**Rbm22 – Pre-mRNA-splicing factor RBM22 in Rattus norvegicus [Q4V7D7]**

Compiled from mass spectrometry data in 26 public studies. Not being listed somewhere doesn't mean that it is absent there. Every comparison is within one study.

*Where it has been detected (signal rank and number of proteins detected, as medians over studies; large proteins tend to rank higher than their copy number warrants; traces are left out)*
- heart primordium: rank 1300 of 7200 (1 study)
- R28 cells: rank 1200 of 4200 (1 study)
- primitive heart tube: rank 1700 of 7100 (1 study)
- thymus: rank 1300 of 3800 (1 study)
- INS-1 832/13 cells: rank 1200 of 3200 (1 study)
- INS-1 cells: rank 1800 of 5000 (1 study)
- lateral septum: rank 1800 of 3800 (1 study)
- astrocytes: rank 1900 of 3700 (1 study)
- spleen: rank 1700 of 2600 (1 study)
- INS-1E cells: rank 3800 of 10000 (1 study)
- heart: rank 3300 of 6500 (2 studies, 2900 to 3700)
- atrial cardiomyocytes: rank 2700 of 4400 (1 study)
- bone marrow mesenchymal stromal cells: rank 3600 of 7300 (1 study)
- cardiomyocytes: rank 3200 of 5500 (1 study)
- cerebellum molecular layer: rank 3100 of 5100 (1 study)
- NR8383 cells: rank 3500 of 6000 (1 study)
- nucleus accumbens: rank 3500 of 5900 (2 studies, 2700 to 4200)
- hippocampus: rank 3800 of 6800 (4 studies, 3100 to 5200)
- submandibular gland: rank 3200 of 4700 (1 study)
- cultured neuronal cells: rank 3800 of 6300 (1 study)
- neurointermediate lobe of pituitary: rank 4400 of 7400 (2 studies, 3800 to 5100)
- frontal cortex: rank 4400 of 6700 (1 study)

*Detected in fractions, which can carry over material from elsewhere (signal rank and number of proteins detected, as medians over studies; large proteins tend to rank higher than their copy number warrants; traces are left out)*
- INS-1E cells, nucleus: rank 2100 of 9300 (1 study)

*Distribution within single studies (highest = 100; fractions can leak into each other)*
- fractions of INS-1E cells: nucleus 100, whole 35, cytoplasm 22, membranes 14

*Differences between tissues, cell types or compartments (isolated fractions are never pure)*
- cytoplasm vs total lysate, in Rattus norvegicus INS-1E cells: 1.8x lower (n=3)
- membrane fraction vs total lysate, in Rattus norvegicus INS-1E cells: 2.9x lower (n=3)
- nucleus vs total lysate, in Rattus norvegicus INS-1E cells: 2.6x higher (n=3)